Title: PF3D7_0106800 Ras-related protein Rab-5C, Plasmodium falciparum [Q8I274]

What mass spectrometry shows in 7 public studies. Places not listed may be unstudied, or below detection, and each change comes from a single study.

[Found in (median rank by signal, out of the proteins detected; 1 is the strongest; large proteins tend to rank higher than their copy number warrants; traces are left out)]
- gametocytes | no. 270 of 4300 (1 study)
- cultured cells (Plasmodium falciparum with Homo sapiens) | no. 320 of 2500 (1 study)
- stage V gametocytes | no. 330 of 2300 (1 study)
- asexual blood stage (Plasmodium falciparum with Homo sapiens) | no. 870 of 5900 (1 study)
- cultured cells | no. 730 of 3800 (2 studies, 640 to 810)

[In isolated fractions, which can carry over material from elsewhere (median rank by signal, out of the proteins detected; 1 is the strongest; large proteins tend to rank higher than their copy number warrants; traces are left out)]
- gametocytes, 25-35% sucrose fraction | no. 98 of 1600 (1 study)
- gametocytes, 35-45% sucrose fraction | no. 160 of 1700 (1 study)
- gametocytes, 45-60% sucrose fraction | no. 190 of 1700 (1 study)

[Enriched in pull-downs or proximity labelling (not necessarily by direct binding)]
- probe pull-downs from saponin-freed Plasmodium falciparum 3D7 blood-stage parasites | probe 1590 pull-down vs DMSO control | quantified only in probe 1590 (n=3)